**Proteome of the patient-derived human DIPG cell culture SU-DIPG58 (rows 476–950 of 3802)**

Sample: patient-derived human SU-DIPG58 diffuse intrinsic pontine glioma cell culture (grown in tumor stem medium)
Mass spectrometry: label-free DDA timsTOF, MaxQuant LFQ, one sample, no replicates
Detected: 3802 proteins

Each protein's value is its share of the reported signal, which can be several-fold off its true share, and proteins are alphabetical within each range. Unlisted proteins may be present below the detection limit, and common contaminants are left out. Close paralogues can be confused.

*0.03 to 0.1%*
Aladin (AAAS); Alanine--tRNA ligase, cytoplasmic (AARS1); Palmitoyl-protein thioesterase ABHD10, mitochondrial (ABHD10); Medium-chain specific acyl-CoA dehydrogenase, mitochondrial (ACADM); ATP-citrate synthase (ACLY); Acyl-coenzyme A thioesterase 1 (ACOT1); Acyl-coenzyme A thioesterase 13 (ACOT13); Double-stranded RNA-specific adenosine deaminase (ADAR); Apoptosis-inducing factor 1, mitochondrial (AIFM1); GTP:AMP phosphotransferase AK3, mitochondrial (AK3); Adenylate kinase 4, mitochondrial (AK4); Aflatoxin B1 aldehyde reductase member 2 (AKR7A2); Delta-1-pyrroline-5-carboxylate synthase (ALDH18A1).
Aldehyde dehydrogenase X, mitochondrial (ALDH1B1); Aldehyde dehydrogenase, mitochondrial (ALDH2); Methylmalonate-semialdehyde/malonate-semialdehyde dehydrogenase [acylating], mitochondrial (ALDH6A1); THO complex subunit 4 (ALYREF); Acidic leucine-rich nuclear phosphoprotein 32 family member E (ANP32E); Annexin A4 (ANXA4); Annexin A6 (ANXA6); AP-2 complex subunit mu (AP2M1); Apolipoprotein D (APOD); ADP-ribosylation factor 1 (ARF1); ATPase family AAA domain-containing protein 3A (ATAD3A); Sodium/potassium-transporting ATPase subunit beta-3 (ATP1B3); ATP synthase F(0) complex subunit k, mitochondrial (ATP5MK).
Galactosylgalactosylxylosylprotein 3-beta-glucuronosyltransferase 3 (B3GAT3); Branched-chain-amino-acid aminotransferase, mitochondrial (BCAT2); Basigin (BSG); Calcium/calmodulin-dependent protein kinase type II subunit delta (CAMK2D); Adenylyl cyclase-associated protein 1 (CAP1); F-actin-capping protein subunit beta (CAPZB); Cysteine--tRNA ligase, cytoplasmic (CARS1); Cell cycle and apoptosis regulator protein 2 (CCAR2); CD44 antigen (CD44); Ceramide synthase 2 (CERS2); Chromodomain-helicase-DNA-binding protein 4 (CHD4); CDGSH iron-sulfur domain-containing protein 1 (CISD1); Chloride intracellular channel protein 4 (CLIC4).
Clusterin (CLU); Calponin-3 (CNN3); Collagen alpha-1(VI) chain (COL6A1); Procollagen galactosyltransferase 1 (COLGALT1); Catechol O-methyltransferase (COMT); Coatomer subunit alpha (COPA); Coatomer subunit gamma-1 (COPG1); Coronin-1C (CORO1C); Copine-3 (CPNE3); Probable serine carboxypeptidase CPVL (CPVL); Cysteine-rich protein 2 (CRIP2); Aspartate--tRNA ligase, cytoplasmic (DARS1); DAZ-associated protein 1 (DAZAP1).
ATP-dependent RNA helicase DDX1 (DDX1); Probable ATP-dependent RNA helicase DDX46 (DDX46); 2,4-dienoyl-CoA reductase [(3E)-enoyl-CoA-producing], mitochondrial (DECR1); Protein DEK (DEK); Dihydropyrimidinase-related protein 3 (DPYSL3); Enoyl-CoA delta isomerase 1, mitochondrial (ECI1); Eukaryotic translation initiation factor 2 subunit 1 (EIF2S1); Eukaryotic translation initiation factor 3 subunit A (EIF3A); Eukaryotic translation initiation factor 3 subunit B (EIF3B); Eukaryotic translation initiation factor 3 subunit M (EIF3M); Eukaryotic initiation factor 4A-III (EIF4A3); Eukaryotic translation initiation factor 4 gamma 1 (EIF4G1); Eukaryotic translation initiation factor 4H (EIF4H).
Mammalian ependymin-related protein 1 (EPDR1); Bifunctional glutamate/proline--tRNA ligase (EPRS1); Electron transfer flavoprotein subunit beta (ETFB); RNA-binding protein EWS (EWSR1); Ezrin (EZR); Phenylalanine--tRNA ligase beta subunit (FARSB); Farnesyl pyrophosphate synthase (FDPS); Fumarate hydratase, mitochondrial (FH); Peptidyl-prolyl cis-trans isomerase FKBP11 (FKBP11); Peptidyl-prolyl cis-trans isomerase FKBP1A (FKBP1A); Peptidyl-prolyl cis-trans isomerase FKBP3 (FKBP3); Peptidyl-prolyl cis-trans isomerase FKBP7 (FKBP7); Glutamate carboxypeptidase 2 (FOLH1/FOLH1B).
Ferritin heavy chain (FTH1); Glucose-6-phosphate 1-dehydrogenase (G6PD); Lysosomal acid glucosylceramidase (GBA1); Elongation factor G, mitochondrial (GFM1); Golgi apparatus protein 1 (GLG1); Lactoylglutathione lyase (GLO1); Glyoxalase domain-containing protein 4 (GLOD4); N-acetylglucosamine-6-sulfatase (GNS); Glyoxylate reductase/hydroxypyruvate reductase (GRHPR); Glutathione S-transferase Mu 2 (GSTM2); Maleylacetoacetate isomerase (GSTZ1); Beta-glucuronidase (GUSB); Very-long-chain (3R)-3-hydroxyacyl-CoA dehydratase 3 (HACD3).
Vigilin (HDLBP); Beta-hexosaminidase subunit beta (HEXB); High mobility group protein HMG-I/HMG-Y (HMGA1); Heterogeneous nuclear ribonucleoprotein F (HNRNPF); Heat shock 70 kDa protein 4 (HSPA4); Isocitrate dehydrogenase [NAD] subunit alpha, mitochondrial (IDH3A); Isocitrate dehydrogenase [NAD] subunit beta, mitochondrial (IDH3B); Gamma-interferon-inducible protein 16 (IFI16); MICOS complex subunit MIC60 (IMMT); Importin-7 (IPO7); KH domain-containing, RNA-binding, signal transduction-associated protein 1 (KHDRBS1); Kinectin (KTN1); Kynurenine--oxoglutarate transaminase 3 (KYAT3).
Cytosol aminopeptidase (LAP3); Protein ERGIC-53 (LMAN1); Lamin-B1 (LMNB1); Endoplasmic reticulum junction formation protein lunapark (LNPK); Lon protease homolog, mitochondrial (LONP1); Cation-dependent mannose-6-phosphate receptor (M6PR); Mesencephalic astrocyte-derived neurotrophic factor (MANF); Microtubule-associated protein RP/EB family member 1 (MAPRE1); DNA replication licensing factor MCM7 (MCM7); NAD-dependent malic enzyme, mitochondrial (ME2); Microsomal glutathione S-transferase 1 (MGST1); Methylmalonyl-CoA mutase, mitochondrial (MMUT); Cytochrome c oxidase subunit 2 (MT-CO2).
Metastasis-associated protein MTA2 (MTA2); Metaxin-1 (MTX1); Myosin-9 (MYH9); Alpha-N-acetylgalactosaminidase (NAGA); Alpha-N-acetylglucosaminidase (NAGLU); Nucleosome assembly protein 1-like 4 (NAP1L4); Asparagine--tRNA ligase, cytoplasmic (NARS1); NADH dehydrogenase [ubiquinone] 1 alpha subcomplex subunit 12 (NDUFA12); NADH dehydrogenase [ubiquinone] 1 alpha subcomplex subunit 8 (NDUFA8); NADH dehydrogenase [ubiquinone] 1 beta subcomplex subunit 10 (NDUFB10); NADH dehydrogenase [ubiquinone] 1 beta subcomplex subunit 9 (NDUFB9); NADH-ubiquinone oxidoreductase 75 kDa subunit, mitochondrial (NDUFS1); NADH dehydrogenase [ubiquinone] iron-sulfur protein 2, mitochondrial (NDUFS2).
NADH dehydrogenase [ubiquinone] iron-sulfur protein 3, mitochondrial (NDUFS3); NADH dehydrogenase [ubiquinone] iron-sulfur protein 5 (NDUFS5); NADH dehydrogenase [ubiquinone] flavoprotein 1, mitochondrial (NDUFV1); NIF3-like protein 1 (NIF3L1); BOS complex subunit NOMO1 (NOMO1); Nuclear migration protein nudC (NUDC); Cleavage and polyadenylation specificity factor subunit 5 (NUDT21); ADP-sugar pyrophosphatase (NUDT5); Nuclear pore membrane glycoprotein 210 (NUP210); Nuclear pore complex protein Nup93 (NUP93); OCIA domain-containing protein 1 (OCIAD1); 2-oxoglutarate dehydrogenase complex component E1 (OGDH); Ubiquitin thioesterase OTUB1 (OTUB1).
Succinyl-CoA:3-ketoacid coenzyme A transferase 1, mitochondrial (OXCT1); Prolyl 3-hydroxylase 1 (P3H1); Platelet-activating factor acetylhydrolase IB subunit alpha2 (PAFAH1B2); Serine/threonine-protein kinase PAK 2 (PAK2); Pyruvate dehydrogenase E1 component subunit alpha, somatic form, mitochondrial (PDHA1); ATP-dependent 6-phosphofructokinase, muscle type (PFKM); ATP-dependent 6-phosphofructokinase, platelet type (PFKP); Membrane-associated progesterone receptor component 1 (PGRMC1); GPI-anchor transamidase component PIGS (PIGS); Purine nucleoside phosphorylase (PNP); Serum paraoxonase/arylesterase 2 (PON2); Serine/threonine-protein phosphatase PP1-alpha catalytic subunit (PPP1CA); Serine/threonine-protein phosphatase 2A catalytic subunit alpha isoform (PPP2CA).
Serine/threonine-protein phosphatase 2A 65 kDa regulatory subunit A alpha isoform (PPP2R1A); Interferon-inducible double-stranded RNA-dependent protein kinase activator A (PRKRA); Pre-mRNA-processing factor 19 (PRPF19); PC4 and SFRS1-interacting protein (PSIP1); Proteasome subunit alpha type-1 (PSMA1); Proteasome subunit alpha type-2 (PSMA2); Proteasome subunit alpha type-7 (PSMA7); Proteasome subunit beta type-3 (PSMB3); Proteasome subunit beta type-4 (PSMB4); 26S proteasome regulatory subunit 4 (PSMC1); 26S proteasome regulatory subunit 10B (PSMC6); 26S proteasome non-ATPase regulatory subunit 1 (PSMD1); 26S proteasome non-ATPase regulatory subunit 2 (PSMD2).
Prostaglandin E synthase 3 (PTGES3); Prostaglandin F2 receptor negative regulator (PTGFRN); KH domain-containing RNA-binding protein QKI (QKI); Ras-related protein Rab-10 (RAB10); Ras-related protein Rab-14 (RAB14); Ras-related protein Rab-2A (RAB2A); Ras-related C3 botulinum toxin substrate 1 (RAC1); UV excision repair protein RAD23 homolog B (RAD23B); Regulator of chromosome condensation (RCC1); Large ribosomal subunit protein uL16 (RPL10); Large ribosomal subunit protein eL22 (RPL22); Large ribosomal subunit protein uL14 (RPL23); Large ribosomal subunit protein eL43 (RPL37A).
Small ribosomal subunit protein uS11 (RPS14); Small ribosomal subunit protein uS10 (RPS20); Small ribosomal subunit protein eS6 (RPS6); RNA transcription, translation and transport factor protein (RTRAF); Protein S100-A10 (S100A10); Sorting and assembly machinery component 50 homolog (SAMM50); SAP domain-containing ribonucleoprotein (SARNP); Succinate dehydrogenase [ubiquinone] flavoprotein subunit, mitochondrial (SDHA); Succinate dehydrogenase [ubiquinone] iron-sulfur subunit, mitochondrial (SDHB); Signal peptidase complex catalytic subunit SEC11A (SEC11A); Vesicle-trafficking protein SEC22b (SEC22B); Selenoprotein F (SELENOF); Splicing factor 3B subunit 1 (SF3B1).
Splicing factor 3B subunit 3 (SF3B3); Sideroflexin-3 (SFXN3); Neutral amino acid transporter B(0) (SLC1A5); Electrogenic aspartate/glutamate antiporter SLC25A12, mitochondrial (SLC25A12); Choline transporter-like protein 1 (SLC44A1); U1 small nuclear ribonucleoprotein 70 kDa (SNRNP70); U1 small nuclear ribonucleoprotein A (SNRPA); Small nuclear ribonucleoprotein G (SNRPG/SNRPGP15); Spermidine synthase (SRM); Signal recognition particle 9 kDa protein (SRP9); Signal recognition particle receptor subunit alpha (SRPRA); FACT complex subunit SSRP1 (SSRP1); Hsc70-interacting protein (ST13/ST13P4/ST13P5).
Dolichyl-diphosphooligosaccharide--protein glycosyltransferase subunit STT3B (STT3B); Succinate--CoA ligase [ADP/GDP-forming] subunit alpha, mitochondrial (SUCLG1); Succinate--CoA ligase [GDP-forming] subunit beta, mitochondrial (SUCLG2); Inactive C-alpha-formylglycine-generating enzyme 2 (SUMF2); Heterogeneous nuclear ribonucleoprotein Q (SYNCRIP); Synaptophysin-like protein 1 (SYPL1); Transducin beta-like protein 2 (TBL2); Transferrin receptor protein 1 (TFRC); Transmembrane protein 14C (TMEM14C); Transmembrane protein 43 (TMEM43); Thioredoxin-related transmembrane protein 1 (TMX1); Tenascin (TNC); DNA topoisomerase 1 (TOP1).
Torsin-1A-interacting protein 1 (TOR1AIP1); Tropomyosin alpha-4 chain (TPM4); Translationally-controlled tumor protein (TPT1); Thiosulfate sulfurtransferase (TST); Tubulin beta-2A chain (TUBB2A); Tubulin beta-8 chain (TUBB8); Thioredoxin domain-containing protein 12 (TXNDC12); Ubiquitin-associated protein 2-like (UBAP2L); SUMO-conjugating enzyme UBC9 (UBE2I); Ubiquitin-conjugating enzyme E2 L3 (UBE2L3); UDP-glucose 6-dehydrogenase (UGDH); Cytochrome b-c1 complex subunit Rieske, mitochondrial (UQCRFS1); Synaptic vesicle membrane protein VAT-1 homolog (VAT1).
Tyrosine--tRNA ligase, cytoplasmic (YARS1); Y-box-binding protein 1 (YBX1).

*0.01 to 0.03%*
Acetyl-CoA acetyltransferase, cytosolic (ACAT2); Medium-chain acyl-CoA ligase ACSF2, mitochondrial (ACSF2); Fatty acid CoA ligase Acsl3 (ACSL3); Acyl-CoA synthetase short-chain family member 3, mitochondrial (ACSS3); Alpha-centractin (ACTR1A); Actin-related protein 2 (ACTR2); Aminoacylase-1 (ACY1); Alcohol dehydrogenase class-3 (ADH5); Adenylosuccinate lyase (ADSL); Acylglycerol kinase, mitochondrial (AGK); Activator of 90 kDa heat shock protein ATPase homolog 1 (AHSA1); Aldo-keto reductase family 1 member B1 (AKR1B1); Aldo-keto reductase family 1 member C1 (AKR1C1); Mitochondrial 10-formyltetrahydrofolate dehydrogenase (ALDH1L2); 4-trimethylaminobutyraldehyde dehydrogenase (ALDH9A1); Acidic leucine-rich nuclear phosphoprotein 32 family member A (ANP32A); Amyloid-beta precursor protein (APP); Coatomer subunit delta (ARCN1); PRA1 family protein 3 (ARL6IP5); Acid ceramidase (ASAH1); Aspartyl/asparaginyl beta-hydroxylase (ASPH); Sodium/potassium-transporting ATPase subunit alpha-2 (ATP1A2); Sarcoplasmic/endoplasmic reticulum calcium ATPase 2 (ATP2A2); V-type proton ATPase catalytic subunit A (ATP6V1A); Ataxin-10 (ATXN10); Bcl-2-like protein 13 (BCL2L13); Bleomycin hydrolase (BLMH); Calcyclin-binding protein (CACYBP).
Calmodulin (CALM1); Calcium-regulated heat-stable protein 1 (CARHSP1); Catalase (CAT); PAT complex subunit CCDC47 (CCDC47); CD109 antigen (CD109); Hsp90 co-chaperone Cdc37 (CDC37); Cell division control protein 42 homolog (CDC42); Chitinase domain-containing protein 1 (CHID1); CDGSH iron-sulfur domain-containing protein 2 (CISD2); UMP-CMP kinase (CMPK1); Cytosolic non-specific dipeptidase (CNDP2); Coatomer subunit beta (COPB1); Ubiquinone biosynthesis protein COQ9, mitochondrial (COQ9); Cytochrome c oxidase subunit 4 isoform 1, mitochondrial (COX4I1); Carnitine O-acetyltransferase (CRAT); Dihydropyrimidinase-related protein 1 (CRMP1); Cartilage-associated protein (CRTAP); Quinone oxidoreductase (CRYZ); Cystatin-B (CSTB); NADH-cytochrome b5 reductase 1 (CYB5R1); L-xylulose reductase (DCXR); ATP-dependent RNA helicase DDX19A (DDX19A); ATP-dependent RNA helicase DDX39A (DDX39A); Probable ATP-dependent RNA helicase DDX5 (DDX5); Probable ATP-dependent RNA helicase DDX6 (DDX6); Derlin-1 (DERL1); Delta(24)-sterol reductase (DHCR24); ATP-dependent RNA helicase DHX15 (DHX15).
DnaJ homolog subfamily B member 1 (DNAJB1); DnaJ homolog subfamily C member 10 (DNAJC10); Dipeptidyl peptidase 2 (DPP7); Eukaryotic translation initiation factor 3 subunit C (EIF3C/EIF3CL); Eukaryotic translation initiation factor 3 subunit E (EIF3E); Eukaryotic translation initiation factor 3 subunit F (EIF3F); Eukaryotic translation initiation factor 3 subunit G (EIF3G); Eukaryotic translation initiation factor 3 subunit I (EIF3I); Eukaryotic translation initiation factor 3 subunit L (EIF3L); Eukaryotic translation initiation factor 4E (EIF4E); Eukaryotic translation initiation factor 5 (EIF5); ELAV-like protein 1 (ELAVL1); Elongin-C (ELOC); Emerin (EMD); Erlin-2 (ERLIN2); Endoplasmic reticulum resident protein 44 (ERP44); Protein FAM3C (FAM3C); Phenylalanine--tRNA ligase alpha subunit (FARSA); Squalene synthase (FDFT1); Four and a half LIM domains protein 1 (FHL1); Peptidyl-prolyl cis-trans isomerase FKBP9 (FKBP9); Fibronectin (FN1); Far upstream element-binding protein 1 (FUBP1); Ras GTPase-activating protein-binding protein 1 (G3BP1); Polypeptide N-acetylgalactosaminyltransferase 2 (GALNT2); Trifunctional purine biosynthetic protein adenosine-3 (GART); Glutamine amidotransferase-like class 1 domain-containing protein 3, mitochondrial (GATD3); ATPase GET3 (GET3).
Glial fibrillary acidic protein (GFAP); Glutamine--fructose-6-phosphate aminotransferase [isomerizing] 1 (GFPT1); Guanine nucleotide-binding protein G(i) subunit alpha-2 (GNAI2); Guanine nucleotide-binding protein G(I)/G(S)/G(T) subunit beta-1 (GNB1); Glypican-1 (GPC1); Glutathione peroxidase 1 (GPX1); Glutathione reductase, mitochondrial (GSR); Histone H2A.V (H2AZ2/H2AZ1); GDH/6PGL endoplasmic bifunctional protein (H6PD); Adenosine 5'-monophosphoramidase HINT1 (HINT1); Signal peptide peptidase (HM13); Heterogeneous nuclear ribonucleoprotein D-like (HNRNPDL); Heterochromatin protein 1-binding protein 3 (HP1BP3); Hypoxanthine-guanine phosphoribosyltransferase (HPRT1); 2-hydroxyacyl-CoA lyase 2 (ILVBL); Importin-5 (IPO5); Integrin alpha-6 (ITGA6); Integrin alpha-V (ITGAV); Laminin subunit gamma-1 (LAMC1); Delta(14)-sterol reductase LBR (LBR); Mitochondrial proton/calcium exchanger protein (LETM1); Lamin-B2 (LMNB2); U6 snRNA-associated Sm-like protein LSm2 (LSM2); U6 snRNA-associated Sm-like protein LSm4 (LSM4); Putative RNA-binding protein Luc7-like 2 (LUC7L2); ADP-ribose glycohydrolase MACROD1 (MACROD1); Microtubule-associated protein 1B (MAP1B); Microtubule-associated protein 4 (MAP4).
Methionine--tRNA ligase, cytoplasmic (MARS1); DNA replication licensing factor MCM5 (MCM5); Malignant T-cell-amplified sequence 1 (MCTS1); Malectin (MLEC); C-type mannose receptor 2 (MRC2); Large ribosomal subunit protein uL11m (MRPL11); Large ribosomal subunit protein mL41 (MRPL41); RNA-binding protein Musashi homolog 2 (MSI2); NADH-ubiquinone oxidoreductase chain 1 (MT-ND1); Metastasis-associated protein MTA1 (MTA1); Metaxin-2 (MTX2); MYG1 exonuclease (MYG1); Myosin regulatory light chain 12A (MYL12A/MYL12B/MYL9); Nicotinamide phosphoribosyltransferase (NAMPT); BOS complex subunit NCLN (NCLN); NADH dehydrogenase [ubiquinone] 1 alpha subcomplex subunit 10, mitochondrial (NDUFA10); NADH dehydrogenase [ubiquinone] 1 alpha subcomplex subunit 11 (NDUFA11); NADH dehydrogenase [ubiquinone] 1 beta subcomplex subunit 4 (NDUFB4); NADH dehydrogenase [ubiquinone] iron-sulfur protein 7, mitochondrial (NDUFS7); Protein Niban 2 (NIBAN2); NPC intracellular cholesterol transporter 1 (NPC1); NPC intracellular cholesterol transporter 2 (NPC2); RNA cytosine C(5)-methyltransferase NSUN2 (NSUN2); 5'-nucleotidase domain-containing protein 2 (NT5DC2); Ornithine aminotransferase, mitochondrial (OAT); OCIA domain-containing protein 2 (OCIAD2); Dynamin-like GTPase OPA1, mitochondrial (OPA1); Protein kinase C and casein kinase substrate in neurons protein 2 (PACSIN2).
Pyruvate carboxylase, mitochondrial (PC); Proliferating cell nuclear antigen (PCNA); [Pyruvate dehydrogenase (acetyl-transferring)] kinase isozyme 1, mitochondrial (PDK1); Phosphoribosylformylglycinamidine synthase (PFAS); Prefoldin subunit 2 (PFDN2); ATP-dependent 6-phosphofructokinase, liver type (PFKL); 6-phosphogluconolactonase (PGLS); Phosphoglucomutase-1 (PGM1); PHD finger protein 10 (PHF10); 1-phosphatidylinositol 4,5-bisphosphate phosphodiesterase gamma-1 (PLCG1); Podocalyxin (PODXL); GDP-fucose protein O-fucosyltransferase 1 (POFUT1); Protein O-glucosyltransferase 3 (POGLUT3); Serine/threonine-protein phosphatase PP1-beta catalytic subunit (PPP1CB); Pre-mRNA-processing factor 40 homolog A (PRPF40A); Pre-mRNA-processing-splicing factor 8 (PRPF8); Ribose-phosphate pyrophosphokinase 1 (PRPS1); Peroxiredoxin-like 2A (PRXL2A); Proteasome subunit alpha type-3 (PSMA3); Proteasome subunit alpha type-4 (PSMA4); Proteasome subunit alpha type-5 (PSMA5); Proteasome subunit beta type-7 (PSMB7); 26S proteasome regulatory subunit 7 (PSMC2); 26S proteasome regulatory subunit 6B (PSMC4); 26S proteasome non-ATPase regulatory subunit 11 (PSMD11); 26S proteasome non-ATPase regulatory subunit 6 (PSMD6); Proteasome activator complex subunit 1 (PSME1); Proteasome activator complex subunit 2 (PSME2).
Paraspeckle component 1 (PSPC1); Poly(U)-binding-splicing factor PUF60 (PUF60); Dihydropteridine reductase (QDPR); Ras-related protein Rab-11B (RAB11B/RAB11A); Ras-related protein Rab-1B (RAB1B); Ran GTPase-activating protein 1 (RANGAP1); Ras-related protein Rap-1b (RAP1B/RAP1BL); Arginine--tRNA ligase, cytoplasmic (RARS1); RNA-binding protein 25 (RBM25); RNA-binding protein 39 (RBM39); Replication protein A 14 kDa subunit (RPA3); Large ribosomal subunit protein uL13 (RPL13A); Small ribosomal subunit protein uS17 (RPS11); Small ribosomal subunit protein eS25 (RPS25); Ribonucleoside-diphosphate reductase large subunit (RRM1); RNA-splicing ligase RtcB homolog (RTCB); RuvB-like 2 (RUVBL2); Secretory carrier-associated membrane protein 3 (SCAMP3); Scavenger receptor class B member 1 (SCARB1); Saccharopine dehydrogenase-like oxidoreductase (SCCPDH); Secernin-1 (SCRN1); Protein transport protein Sec31A (SEC31A); Protein transport protein Sec61 subunit beta (SEC61B); Protein transport protein Sec61 subunit gamma (SEC61G); Translocation protein SEC63 homolog (SEC63); Septin-11 (SEPTIN11); Septin-7 (SEPTIN7); Septin-9 (SEPTIN9).
Splicing factor 3A subunit 1 (SF3A1); Splicing factor 3A subunit 3 (SF3A3); Adapter SH3BGRL (SH3BGRL); SH3 domain-binding glutamic acid-rich-like protein 3 (SH3BGRL3); Mitochondrial adenyl nucleotide antiporter SLC25A24 (SLC25A24); ADP/ATP translocase 1 (SLC25A4); SRA stem-loop-interacting RNA-binding protein, mitochondrial (SLIRP); U5 small nuclear ribonucleoprotein 200 kDa helicase (SNRNP200); U2 small nuclear ribonucleoprotein A' (SNRPA1); Small nuclear ribonucleoprotein Sm D2 (SNRPD2); Sorbitol dehydrogenase (SORD); Sorcin (SRI); Serine/arginine repetitive matrix protein 1 (SRRM1); Serine/arginine repetitive matrix protein 2 (SRRM2); Serrate RNA effector molecule homolog (SRRT); Serine/arginine-rich splicing factor 4 (SRSF4); Dolichyl-diphosphooligosaccharide--protein glycosyltransferase subunit STT3A (STT3A); FACT complex subunit SPT16 (SUPT16H); Surfeit locus protein 4 (SURF4); Threonine--tRNA ligase 1, cytoplasmic (TARS1); Tubulin-specific chaperone A (TBCA); Transcription elongation factor A protein 1 (TCEA1); Serotransferrin (TF); Transmembrane 9 superfamily member 4 (TM9SF4); Transmembrane emp24 domain-containing protein 2 (TMED2); Thioredoxin-related transmembrane protein 4 (TMX4); Mitochondrial import receptor subunit TOM34 (TOMM34); Mitochondrial import receptor subunit TOM70 (TOMM70).
Tumor protein D52 (TPD52); Tropomyosin alpha-3 chain (TPM3); Nucleoprotein TPR (TPR); Elongation factor Ts, mitochondrial (TSFM); Tubulin--tyrosine ligase-like protein 12 (TTLL12); Ubiquitin domain-containing protein UBFD1 (UBFD1); Ubiquilin-4 (UBQLN4); Vesicle-associated membrane protein-associated protein A (VAPA); Vinculin (VCL); Vacuolar protein sorting-associated protein VTA1 homolog (VTA1); WD repeat-containing protein 1 (WDR1); Exportin-1 (XPO1); 14-3-3 protein beta/alpha (YWHAB); 14-3-3 protein theta (YWHAQ); Zyxin (ZYX).